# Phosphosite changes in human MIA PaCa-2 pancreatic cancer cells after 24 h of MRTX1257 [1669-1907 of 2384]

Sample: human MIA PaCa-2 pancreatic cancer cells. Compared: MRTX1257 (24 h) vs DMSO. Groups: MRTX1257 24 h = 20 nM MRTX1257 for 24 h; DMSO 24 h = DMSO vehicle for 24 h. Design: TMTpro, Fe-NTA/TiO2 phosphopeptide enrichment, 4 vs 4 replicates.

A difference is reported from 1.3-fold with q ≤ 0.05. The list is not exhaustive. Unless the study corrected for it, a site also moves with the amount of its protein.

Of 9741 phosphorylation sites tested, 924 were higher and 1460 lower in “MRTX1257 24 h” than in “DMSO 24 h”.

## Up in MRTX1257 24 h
• Sister chromatid cohesion protein PDS5 homolog B (PDS5B S1361) [Q9NTI5] | 1.3x, 4/4 agree
• Protein 4.1 (EPB41 S95) [P11171] | 1.3x, 4/4 agree
• Rootletin (CROCC S494) [Q5TZA2] | 1.3x, 4/4 agree
• Ral guanine nucleotide dissociation stimulator-like 2 (RGL2 S619) [O15211] | 1.3x, 4/4 agree
• Zinc finger protein 784 (ZNF784 S12) [Q8NCA9] | 1.3x, 4/4 agree
• Microtubule-associated protein tau (MAPT S516) [P10636] | 1.3x, 4/4 agree
• Genetic suppressor element 1 (GSE1 S1101) [Q14687] | 1.3x, 4/4 agree
• TP53-binding protein 1 (TP53BP1 S1758) [Q12888] | 1.3x, 4/4 agree
• Ubiquitin carboxyl-terminal hydrolase 39 (USP39 S46) [Q53GS9] | 1.3x, 4/4 agree
• SWI/SNF complex subunit SMARCC2 (SMARCC2 S813) [Q8TAQ2] | 1.3x, 4/4 agree
• Mitotic interactor and substrate of PLK1 (MISP S395) [Q8IVT2] | 1.3x, 4/4 agree
• Heat shock factor protein 1 (HSF1 S363) [Q00613] | 1.3x, 4/4 agree
• NFATC2-interacting protein (NFATC2IP S168) [Q8NCF5] | 1.3x, 4/4 agree
• RNA-binding protein 12B (RBM12B S278) [Q8IXT5] | 1.3x, 4/4 agree
• SLIT-ROBO Rho GTPase-activating protein 1 (SRGAP1 S820) [Q7Z6B7] | 1.3x, 4/4 agree
• Cyclin-dependent kinase 13 (CDK13 S662) [Q14004] | 1.3x, 4/4 agree
• RecQ-mediated genome instability protein 1 (RMI1 S284) [Q9H9A7] | 1.3x, 4/4 agree
• Core histone macro-H2A.1 (MACROH2A1 T178) [O75367] | 1.3x, 4/4 agree
• Voltage-gated monoatomic cation channel TMEM109 (TMEM109 S239) [Q9BVC6] | 1.3x, 4/4 agree
• Serine/arginine repetitive matrix protein 1 (SRRM1 S715) [Q8IYB3] | 1.3x, 4/4 agree
• Forkhead box protein O1 (FOXO1 S287) [Q12778] | 1.3x, 4/4 agree
• Cyclin-dependent kinase 12 (CDK12 S323) [Q9NYV4] | 1.3x, 4/4 agree
• Nuclear receptor corepressor 2 (NCOR2 S1539) [Q9Y618] | 1.3x, 4/4 agree
• DNA ligase 1 (LIG1 S66) [P18858] | 1.3x, 4/4 agree
• Transcriptional regulator ATRX (ATRX S876) [P46100] | 1.3x, 4/4 agree
• RalA-binding protein 1 (RALBP1 T27) [Q15311] | 1.3x, 4/4 agree
• Nuclear ubiquitous casein and cyclin-dependent kinase substrate 1 (NUCKS1 S214) [Q9H1E3] | 1.3x, 4/4 agree
• TSC22 domain family protein 4 (TSC22D4 T229) [Q9Y3Q8] | 1.3x, 4/4 agree
• Regulation of nuclear pre-mRNA domain-containing protein 2 (RPRD2 T723) [Q5VT52] | 1.3x, 4/4 agree
• 2-oxoisovalerate dehydrogenase subunit alpha, mitochondrial (BCKDHA S337) [P12694] | 1.3x, 4/4 agree
• Elongation factor 1-beta (EEF1B2 S43) [P24534] | 1.3x, 4/4 agree
• Regulator of nonsense transcripts 2 (UPF2 T1093) [Q9HAU5] | 1.3x, 4/4 agree
• Thyroid hormone receptor-associated protein 3 (THRAP3 S119) [Q9Y2W1] | 1.3x, 4/4 agree
• CLIP-associating protein 2 (CLASP2 S360) [O75122] | 1.3x, 4/4 agree
• LIM domain kinase 1 (LIMK1 S298) [P53667] | 1.3x, 4/4 agree
• Serine/arginine repetitive matrix protein 1 (SRRM1 S738) [Q8IYB3] | 1.3x, 4/4 agree
• Ligand-dependent nuclear receptor-interacting factor 1 (LRIF1 T732) [Q5T3J3] | 1.3x, 4/4 agree
• Peptidyl-prolyl cis-trans isomerase FKBP5 (FKBP5 S13) [Q13451] | 1.3x, 4/4 agree
• PC4 and SFRS1-interacting protein (PSIP1 S129) [O75475] | 1.3x, 4/4 agree
• Bcl2-associated agonist of cell death (BAD S134) [Q92934] | 1.3x, 4/4 agree
• Tight junction protein ZO-3 (TJP3 S591) [O95049] | 1.3x, 4/4 agree
• Repressor of RNA polymerase III transcription MAF1 homolog (MAF1 S214) [Q9H063] | 1.3x, 4/4 agree
• Delta-1-pyrroline-5-carboxylate dehydrogenase, mitochondrial (ALDH4A1 S44) [P30038] | 1.3x, 4/4 agree
• Filamin-B (FLNB S2478) [O75369] | 1.3x, 4/4 agree
• Forkhead box protein O3 (FOXO3 S284) [O43524] | 1.3x, 4/4 agree
• Lamina-associated polypeptide 2, isoform alpha (TMPO S66) [P42166] | 1.3x, 4/4 agree
• MHC class II regulatory factor RFX1 (RFX1 S120) [P22670] | 1.3x, 4/4 agree
• Serine/arginine repetitive matrix protein 2 (SRRM2 S1382) [Q9UQ35] | 1.3x, 4/4 agree
• Spectrin beta chain, non-erythrocytic 1 (SPTBN1 S2165) [Q01082] | 1.3x, 4/4 agree
• Delta-aminolevulinic acid dehydratase (ALAD S215) [P13716] | 1.3x, 4/4 agree
• Solute carrier family 35 member F6 (SLC35F6 T365) [Q8N357] | 1.3x, 4/4 agree
• Prohibitin-2 (PHB2 S267) [Q99623] | 1.3x, 4/4 agree
• Pogo transposable element with ZNF domain (POGZ S1366) [Q7Z3K3] | 1.3x, 4/4 agree
• Ubiquitin carboxyl-terminal hydrolase 34 (USP34 T3381) [Q70CQ2] | 1.3x, 4/4 agree
• Glycine--tRNA ligase (GARS1 S653) [P41250] | 1.3x, 4/4 agree
• Serine/arginine repetitive matrix protein 2 (SRRM2 S783) [Q9UQ35] | 1.3x, 4/4 agree
• Tumor protein 63 (TP63 S395) [Q9H3D4] | 1.3x, 4/4 agree
• Peptidyl-prolyl cis-trans isomerase G (PPIG S415) [Q13427] | 1.3x, 4/4 agree
• Deoxynucleoside triphosphate triphosphohydrolase SAMHD1 (SAMHD1 S33) [Q9Y3Z3] | 1.3x, 4/4 agree
• Histone acetyltransferase KAT6B (KAT6B S1303) [Q8WYB5] | 1.3x, 4/4 agree
• Iroquois-class homeodomain protein IRX-5 (IRX5 T270) [P78411] | 1.3x, 4/4 agree
• TP53-binding protein 1 (TP53BP1 S1068) [Q12888] | 1.3x, 4/4 agree
• AT-rich interactive domain-containing protein 4A (ARID4A S840) [P29374] | 1.3x, 4/4 agree
• Cytospin-B (SPECC1 S315) [Q5M775] | 1.3x, 4/4 agree
• Histone-lysine N-methyltransferase EHMT2 (EHMT2 S569) [Q96KQ7] | 1.3x, 4/4 agree
• Gephyrin (GPHN S200) [Q9NQX3] | 1.3x, 4/4 agree
• E3 ubiquitin/ISG15 ligase TRIM25 (TRIM25 T434) [Q14258] | 1.3x, 4/4 agree
• Platelet-activating factor acetylhydrolase IB subunit alpha2 (PAFAH1B2 S2) [P68402] | 1.3x, 4/4 agree
• Transcription intermediary factor 1-beta (TRIM28 T620) [Q13263] | 1.3x, 4/4 agree
• Transcription intermediary factor 1-beta (TRIM28 S601) [Q13263] | 1.3x, 4/4 agree
• Thyroid hormone receptor-associated protein 3 (THRAP3 S320) [Q9Y2W1] | 1.3x, 4/4 agree
• Thiopurine S-methyltransferase (TPMT Y13) [P51580] | 1.3x, 4/4 agree
• Cyclin-dependent kinase 13 (CDK13 S664) [Q14004] | 1.3x, 4/4 agree
• PPP2R1A-PPP2R2A-interacting phosphatase regulator 1 (PABIR1 S189) [Q96E09] | 1.3x, 4/4 agree
• Non-histone chromosomal protein HMG-14 (HMGN1 S89) [P05114] | 1.3x, 4/4 agree
• Microfibrillar-associated protein 1 (MFAP1 S116) [P55081] | 1.3x, 4/4 agree
• RNA-binding protein 33 (RBM33 S205) [Q96EV2] | 1.3x, 4/4 agree
• THO complex subunit 4 (ALYREF S239) [Q86V81] | 1.3x, 4/4 agree
• Activated RNA polymerase II transcriptional coactivator p15 (SUB1 S118) [P53999] | 1.3x, 4/4 agree
• Zinc finger protein 408 (ZNF408 T322) [Q9H9D4] | 1.3x, 4/4 agree
• Uncharacterized protein C1orf226 (C1orf226 S249) [A1L170] | 1.3x, 4/4 agree
• Serine/arginine repetitive matrix protein 2 (SRRM2 S1987) [Q9UQ35] | 1.3x, 4/4 agree
• Protein NDRG2 (NDRG2 S338) [Q9UN36] | 1.3x, 4/4 agree
• 182 kDa tankyrase-1-binding protein (TNKS1BP1 S920) [Q9C0C2] | 1.3x, 4/4 agree
• Serine/arginine repetitive matrix protein 2 (SRRM2 S2438) [Q9UQ35] | 1.3x, 4/4 agree
• Ubiquitin carboxyl-terminal hydrolase 9X (USP9X S1600) [Q93008] | 1.3x, 4/4 agree
• Krev interaction trapped protein 1 (KRIT1 S22) [O00522] | 1.3x, 4/4 agree
• Serine/arginine repetitive matrix protein 2 (SRRM2 S1693) [Q9UQ35] | 1.3x, 4/4 agree
• Cadherin EGF LAG seven-pass G-type receptor 1 (CELSR1 S2871) [Q9NYQ6] | 1.3x, 4/4 agree
• Thyroid hormone receptor-associated protein 3 (THRAP3 S672) [Q9Y2W1] | 1.3x, 4/4 agree

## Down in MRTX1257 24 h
• Chromatin assembly factor 1 subunit A (CHAF1A S141) [Q13111] | 1.6x, 4/4 agree
• Golgi reassembly-stacking protein 2 (GORASP2 T225) [Q9H8Y8] | 1.6x, 4/4 agree
• EF-hand calcium-binding domain-containing protein 4B (CRACR2A S521) [Q9BSW2] | 1.6x, 4/4 agree
• DNA (cytosine-5)-methyltransferase 1 (DNMT1 S189) [P26358] | 1.6x, 4/4 agree
• Paxillin (PXN S106) [P49023] | 1.6x, 4/4 agree
• Telomere length regulation protein TEL2 homolog (TELO2 S836) [Q9Y4R8] | 1.6x, 4/4 agree
• Zinc finger HIT domain-containing protein 3 (ZNHIT3 S80) [Q15649] | 1.6x, 4/4 agree
• High mobility group protein 20A (HMG20A S105) [Q9NP66] | 1.6x, 4/4 agree
• CAP-Gly domain-containing linker protein 2 (CLIP2 S294) [Q9UDT6] | 1.6x, 4/4 agree
• TP53-binding protein 1 (TP53BP1 S1618) [Q12888] | 1.6x, 4/4 agree
• ADP-ribosylation factor-like protein 6-interacting protein 6 (ARL6IP6 S65) [Q8N6S5] | 1.6x, 4/4 agree
• Chromatin assembly factor 1 subunit A (CHAF1A S775) [Q13111] | 1.6x, 4/4 agree
• Nuclear pore complex protein Nup107 (NUP107 S86) [P57740] | 1.6x, 4/4 agree
• Separin (ESPL1 S1399) [Q14674] | 1.6x, 4/4 agree
• Nuclear pore complex protein Nup50 (NUP50 S221) [Q9UKX7] | 1.6x, 4/4 agree
• Targeting protein for Xklp2 (TPX2 S738) [Q9ULW0] | 1.6x, 4/4 agree
• M-phase-specific PLK1-interacting protein (MPLKIP S66) [Q8TAP9] | 1.6x, 4/4 agree
• La-related protein 4B (LARP4B S398) [Q92615] | 1.6x, 4/4 agree
• Ankyrin repeat domain-containing protein 17 (ANKRD17 S2067) [O75179] | 1.6x, 4/4 agree
• FMR1-interacting protein NUFIP1 (NUFIP1 S403) [Q9UHK0] | 1.6x, 4/4 agree
• Histone-lysine N-methyltransferase 2A (KMT2A S2151) [Q03164] | 1.6x, 4/4 agree
• Condensin complex subunit 2 (NCAPH S87) [Q15003] | 1.6x, 4/4 agree
• Transcription factor 12 (TCF12 S559) [Q99081] | 1.6x, 4/4 agree
• Inner centromere protein (INCENP T239) [Q9NQS7] | 1.6x, 4/4 agree
• Rho GTPase-activating protein 12 (ARHGAP12 S592) [Q8IWW6] | 1.6x, 4/4 agree
• Sodium-coupled neutral amino acid symporter 1 (SLC38A1 S52) [Q9H2H9] | 1.5x, 4/4 agree
• General transcription factor 3C polypeptide 1 (GTF3C1 S1062) [Q12789] | 1.5x, 4/4 agree
• Methionine aminopeptidase 2 (METAP2 S74) [P50579] | 1.5x, 4/4 agree
• Borealin (CDCA8 T204) [Q53HL2] | 1.5x, 4/4 agree
• OTU domain-containing protein 4 (OTUD4 S893) [Q01804] | 1.5x, 4/4 agree
• Large ribosomal subunit protein eL18 (RPL18 S130) [Q07020] | 1.5x, 4/4 agree
• ATP-dependent DNA helicase Q5 (RECQL5 S727) [O94762] | 1.5x, 4/4 agree
• Transcriptional repressor protein YY1 (YY1 T378) [P25490] | 1.5x, 4/4 agree
• Protein Niban 2 (NIBAN2 S646) [Q96TA1] | 1.5x, 4/4 agree
• DNA endonuclease RBBP8 (RBBP8 S327) [Q99708] | 1.5x, 4/4 agree
• TATA element modulatory factor (TMF1 T364) [P82094] | 1.5x, 4/4 agree
• Cold-inducible RNA-binding protein (CIRBP S155) [Q14011] | 1.5x, 4/4 agree
• Protein Wiz (WIZ S983) [O95785] | 1.5x, 4/4 agree
• Chromodomain Y-like protein (CDYL S216) [Q9Y232] | 1.5x, 4/4 agree
• Pleckstrin homology-like domain family B member 2 (PHLDB2 S415) [Q86SQ0] | 1.5x, 4/4 agree
• Putative RNA-binding protein Luc7-like 2 (LUC7L2 S354) [Q9Y383] | 1.5x, 4/4 agree
• Retinoblastoma-associated protein (RB1 T373) [P06400] | 1.5x, 4/4 agree
• Abl interactor 2 (ABI2 S227) [Q9NYB9] | 1.5x, 4/4 agree
• Caldesmon (CALD1 T730) [Q05682] | 1.5x, 4/4 agree
• Nuclear pore complex protein Nup98-Nup96 (NUP98 S612) [P52948] | 1.5x, 4/4 agree
• Myb-related protein B (MYBL2 S282) [P10244] | 1.5x, 4/4 agree
• Serine/threonine-protein kinase OSR1 (OXSR1 S359) [O95747] | 1.5x, 4/4 agree
• Zinc finger protein 391 (ZNF391 S83) [Q9UJN7] | 1.5x, 4/4 agree
• Zinc finger protein 800 (ZNF800 S462) [Q2TB10] | 1.5x, 4/4 agree
• NF-kappa-B-activating protein (NKAP S74) [Q8N5F7] | 1.5x, 4/4 agree
• Ubiquitin carboxyl-terminal hydrolase 36 (USP36 S513) [Q9P275] | 1.5x, 4/4 agree
• Interferon regulatory factor 2-binding protein 1 (IRF2BP1 S453) [Q8IU81] | 1.5x, 4/4 agree
• Neuroblast differentiation-associated protein AHNAK (AHNAK T490) [Q09666] | 1.5x, 4/4 agree
• MAP/microtubule affinity-regulating kinase 3 (MARK3 S643) [P27448] | 1.5x, 4/4 agree
• THO complex subunit 2 (THOC2 S1393) [Q8NI27] | 1.5x, 4/4 agree
• Ragulator complex protein LAMTOR1 (LAMTOR1 S27) [Q6IAA8] | 1.5x, 4/4 agree
• Mis18-binding protein 1 (MIS18BP1 S824) [Q6P0N0] | 1.5x, 4/4 agree
• Protein phosphatase 1 regulatory subunit 12A (PPP1R12A S409) [O14974] | 1.5x, 4/4 agree
• Neutral amino acid transporter B(0) (SLC1A5 S535) [Q15758] | 1.5x, 4/4 agree
• Mitochondrial fission factor (MFF T138) [Q9GZY8] | 1.5x, 4/4 agree
• Protein WWC3 (WWC3 S987) [Q9ULE0] | 1.5x, 4/4 agree
• Period circadian protein homolog 2 (PER2 S977) [O15055] | 1.5x, 4/4 agree
• General transcription factor 3C polypeptide 2 (GTF3C2 S220) [Q8WUA4] | 1.5x, 4/4 agree
• Zinc finger C3HC-type protein 1 (ZC3HC1 S24) [Q86WB0] | 1.5x, 4/4 agree
• E3 ubiquitin-protein ligase TRIP12 (TRIP12 S100) [Q14669] | 1.5x, 4/4 agree
• Melanoma-associated antigen D2 (MAGED2 T72) [Q9UNF1] | 1.5x, 4/4 agree
• THO complex subunit 2 (THOC2 T1443) [Q8NI27] | 1.5x, 4/4 agree
• Microtubule-associated protein RP/EB family member 1 (MAPRE1 S155) [Q15691] | 1.5x, 4/4 agree
• Ribosome-binding protein 1 (RRBP1 T225) [Q9P2E9] | 1.5x, 4/4 agree
• Cell division cycle-associated protein 2 (CDCA2 S936) [Q69YH5] | 1.5x, 4/4 agree
• Ribosomal RNA processing protein 1 homolog B (RRP1B S706) [Q14684] | 1.5x, 4/4 agree
• F-box/WD repeat-containing protein 11 (FBXW11 S65) [Q9UKB1] | 1.5x, 4/4 agree
• Transmembrane protein 214 (TMEM214 T97) [Q6NUQ4] | 1.5x, 4/4 agree
• Protein FAM83D (FAM83D T459) [Q9H4H8] | 1.5x, 4/4 agree
• Tubulin-specific chaperone C (TBCC S168) [Q15814] | 1.5x, 4/4 agree
• CREB-regulated transcription coactivator 2 (CRTC2 S433) [Q53ET0] | 1.5x, 4/4 agree
• Maternal embryonic leucine zipper kinase (MELK S529) [Q14680] | 1.5x, 4/4 agree
• Protein AHNAK2 (AHNAK2 S593) [Q8IVF2] | 1.5x, 4/4 agree
• Kinetochore-associated protein DSN1 homolog (DSN1 S58) [Q9H410] | 1.5x, 4/4 agree
• MKI67 FHA domain-interacting nucleolar phosphoprotein (NIFK T234) [Q9BYG3] | 1.5x, 4/4 agree
• Phosphatidylinositol 4-kinase beta (PI4KB S266) [Q9UBF8] | 1.5x, 4/4 agree
• Echinoderm microtubule-associated protein-like 4 (EML4 T160) [Q9HC35] | 1.5x, 4/4 agree
• BAG family molecular chaperone regulator 3 (BAG3 S195) [O95817] | 1.5x, 4/4 agree
• ERBB receptor feedback inhibitor 1 (ERRFI1 S461) [Q9UJM3] | 1.5x, 4/4 agree
• DNA helicase MCM9 (MCM9 S915) [Q9NXL9] | 1.5x, 4/4 agree
• Nucleolar RNA helicase 2 (DDX21 S121) [Q9NR30] | 1.5x, 4/4 agree
• Disks large-associated protein 4 (DLGAP4 T915) [Q9Y2H0] | 1.5x, 4/4 agree
• OCIA domain-containing protein 1 (OCIAD1 S108) [Q9NX40] | 1.5x, 4/4 agree
• BUD13 homolog (BUD13 S214) [Q9BRD0] | 1.5x, 4/4 agree
• Caprin-2 (CAPRIN2 S949) [Q6IMN6] | 1.5x, 4/4 agree
• Adenylyl cyclase-associated protein 2 (CAP2 S301) [P40123] | 1.5x, 4/4 agree
• Fanconi anemia group I protein (FANCI S407) [Q9NVI1] | 1.5x, 4/4 agree
• Protein Smaug homolog 2 (SAMD4B S271) [Q5PRF9] | 1.5x, 4/4 agree
• ZZ-type zinc finger-containing protein 3 (ZZZ3 S113) [Q8IYH5] | 1.5x, 4/4 agree
• DNA mismatch repair protein Msh6 (MSH6 S14) [P52701] | 1.5x, 4/4 agree
• SLIT-ROBO Rho GTPase-activating protein 1 (SRGAP1 S835) [Q7Z6B7] | 1.5x, 4/4 agree
• Eukaryotic translation initiation factor 4B (EIF4B S422) [P23588] | 1.5x, 4/4 agree
• Treacle protein (TCOF1 S233) [Q13428] | 1.5x, 4/4 agree
• ATR-interacting protein (ATRIP S224) [Q8WXE1] | 1.5x, 4/4 agree
• Ras-related protein Rab-1A (RAB1A S194) [P62820] | 1.5x, 4/4 agree
• E3 ubiquitin-protein ligase TRIP12 (TRIP12 S1036) [Q14669] | 1.5x, 4/4 agree
• Mis18-binding protein 1 (MIS18BP1 S1104) [Q6P0N0] | 1.5x, 4/4 agree
• TBC1 domain family member 23 (TBC1D23 S474) [Q9NUY8] | 1.5x, 4/4 agree
• Ribosomal protein S6 kinase beta-2 (RPS6KB2 S417) [Q9UBS0] | 1.5x, 4/4 agree
• Cytoplasmic dynein 1 light intermediate chain 1 (DYNC1LI1 S398) [Q9Y6G9] | 1.5x, 4/4 agree
• Transcription factor JunD (JUND S90) [P17535] | 1.5x, 4/4 agree
• PHD and RING finger domain-containing protein 1 (PHRF1 S1142) [Q9P1Y6] | 1.5x, 4/4 agree
• Sodium bicarbonate cotransporter 3 (SLC4A7 S1213) [Q9Y6M7] | 1.5x, 4/4 agree
• Ubiquitin carboxyl-terminal hydrolase 24 (USP24 S1943) [Q9UPU5] | 1.5x, 4/4 agree
• Protein FAM110A (FAM110A S187) [Q9BQ89] | 1.5x, 4/4 agree
• UBX domain-containing protein 1 (UBXN1 S200) [Q04323] | 1.5x, 4/4 agree
• E3 ubiquitin-protein ligase TRIP12 (TRIP12 S997) [Q14669] | 1.5x, 4/4 agree
• Zinc finger protein 638 (ZNF638 S1401) [Q14966] | 1.5x, 4/4 agree
• Translation initiation factor eIF2B subunit delta (EIF2B4 S130) [Q9UI10] | 1.5x, 4/4 agree
• Lysine-specific demethylase 5A (KDM5A S1111) [P29375] | 1.5x, 4/4 agree
• Serine/threonine-protein kinase greatwall (MASTL S370) [Q96GX5] | 1.5x, 4/4 agree
• Activating molecule in BECN1-regulated autophagy protein 1 (AMBRA1 S639) [Q9C0C7] | 1.5x, 4/4 agree
• Condensin-2 complex subunit D3 (NCAPD3 T1379) [P42695] | 1.5x, 4/4 agree
• Transcriptional repressor p66-alpha (GATAD2A S546) [Q86YP4] | 1.5x, 4/4 agree
• Eukaryotic translation initiation factor 4B (EIF4B S445) [P23588] | 1.5x, 4/4 agree
• Zinc finger CCCH domain-containing protein 14 (ZC3H14 S665) [Q6PJT7] | 1.5x, 4/4 agree
• MAX gene-associated protein (MGA S607) [Q8IWI9] | 1.5x, 4/4 agree
• Transcription factor 20 (TCF20 S583) [Q9UGU0] | 1.5x, 4/4 agree
• Serine/threonine-protein kinase Nek9 (NEK9 S827) [Q8TD19] | 1.5x, 4/4 agree
• Caprin-2 (CAPRIN2 S566) [Q6IMN6] | 1.5x, 4/4 agree
• NF-kappa-B-repressing factor (NKRF S428) [O15226] | 1.5x, 4/4 agree
• DNA topoisomerase 2-alpha (TOP2A S1106) [P11388] | 1.5x, 4/4 agree
• Rho family-interacting cell polarization regulator 1 (RIPOR1 S171) [Q6ZS17] | 1.5x, 4/4 agree
• NFATC2-interacting protein (NFATC2IP S173) [Q8NCF5] | 1.5x, 4/4 agree
• MYND-type zinc finger-containing chromatin reader ZMYND8 (ZMYND8 S547) [Q9ULU4] | 1.5x, 4/4 agree
• Nucleoporin NUP35 (NUP35 T308) [Q8NFH5] | 1.5x, 4/4 agree
• Probable ATP-dependent RNA helicase DDX5 (DDX5 S6) [P17844] | 1.5x, 4/4 agree
• Tight junction-associated protein 1 (TJAP1 S300) [Q5JTD0] | 1.5x, 4/4 agree
• Telomere length regulation protein TEL2 homolog (TELO2 S690) [Q9Y4R8] | 1.5x, 4/4 agree
• Centrosomal protein POC5 (POC5 S109) [Q8NA72] | 1.5x, 4/4 agree
• Nuclear cap-binding protein subunit 1 (NCBP1 S7) [Q09161] | 1.5x, 4/4 agree
• Protein moonraker (KIAA0753 S826) [Q2KHM9] | 1.5x, 4/4 agree
• M-phase-specific PLK1-interacting protein (MPLKIP S133) [Q8TAP9] | 1.5x, 4/4 agree
• Focal adhesion kinase 1 (PTK2 S910) [Q05397] | 1.5x, 4/4 agree
• Leucine-rich repeat flightless-interacting protein 1 (LRRFIP1 S714) [Q32MZ4] | 1.5x, 4/4 agree
• SLAIN motif-containing protein 2 (SLAIN2 S87) [Q9P270] | 1.5x, 4/4 agree
• General transcription factor II-I (GTF2I S210) [P78347] | 1.5x, 4/4 agree
• Rho guanine nucleotide exchange factor 2 (ARHGEF2 S932) [Q92974] | 1.5x, 4/4 agree
• Serine/threonine-protein phosphatase 6 regulatory subunit 1 (PPP6R1 S759) [Q9UPN7] | 1.5x, 4/4 agree
• Zinc finger protein 687 (ZNF687 S433) [Q8N1G0] | 1.5x, 4/4 agree
• Small ribosomal subunit protein uS7 (RPS5 S142) [P46782] | 1.5x, 4/4 agree
• DDB1- and CUL4-associated factor 15 (DCAF15 S310) [Q66K64] | 1.5x, 4/4 agree
• Ras and Rab interactor 1 (RIN1 S210) [Q13671] | 1.5x, 4/4 agree
• Peroxisomal biogenesis factor 19 (PEX19 S147) [P40855] | 1.5x, 4/4 agree